Wtip, Wilms tumor protein 1-interacting protein in Mus musculus

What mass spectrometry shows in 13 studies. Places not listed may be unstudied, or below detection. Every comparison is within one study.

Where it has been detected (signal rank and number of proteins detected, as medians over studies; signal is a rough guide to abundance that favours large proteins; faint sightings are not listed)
  glomeruli: #3300 of 9700 (1 study)
  glomerulus: #3200 of 6300 (3 studies, 1800 to 4100)
  lung: #4800 of 8500 (4 studies, 3600 to 5700)
  thoracic aorta: #5200 of 7900 (1 study)
  kidney glomerulus: #5600 of 8800 (1 study)

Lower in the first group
  bleomycin-induced fibrosis at day 28 vs healthy day 0 [lung tissue of mice]: 1.6-fold (n=4)
  Ndufs4 knockout vs non-targeting control [allograft tumors of mouse melanoma cells grown in C57BL/6 mice]: 1.5-fold (n=4)

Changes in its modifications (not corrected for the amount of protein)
  S29 phosphorylation (Q7TQJ8): BCNU and auranofin (2 h) vs untreated, both without insulin [3T3-L1 adipocytes differentiated in culture from fibroblasts]: 2.4-fold lower (n=4)
  S29 phosphorylation (Q7TQJ8): dexamethasone vs untreated, both unstimulated [mouse 3T3-L1 adipocytes differentiated in culture]: 2-fold lower (n=4)
  S29 phosphorylation (Q7TQJ8): enalapril and metoprolol vs saline, in sham-operated mice [left ventricle tissue of adult mice]: 3.6-fold higher (n=6)